Gallus gallus FAP, Dipeptidyl peptidase 4 [F1NDP3]

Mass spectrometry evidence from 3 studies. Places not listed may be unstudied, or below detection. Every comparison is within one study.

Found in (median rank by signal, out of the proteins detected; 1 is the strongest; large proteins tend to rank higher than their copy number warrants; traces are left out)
* embryonic fibroblasts — rank 1000 of 2300 (1 study)
* chondrogenic micromass culture — rank 3200 of 5900 (1 study)

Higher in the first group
* day 15 vs day 1 of chondrogenic culture — chondrogenic micromass cultures from chicken embryonic limb bud chondroprogenitor cells — 20× (n=3)
* day 6 vs day 1 of chondrogenic culture — chondrogenic micromass cultures from chicken embryonic limb bud chondroprogenitor cells — 11× (n=3)

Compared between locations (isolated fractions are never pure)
* migrasomes (collagen) vs cell body — Gallus gallus embryo cells — 1.4× higher (n=3)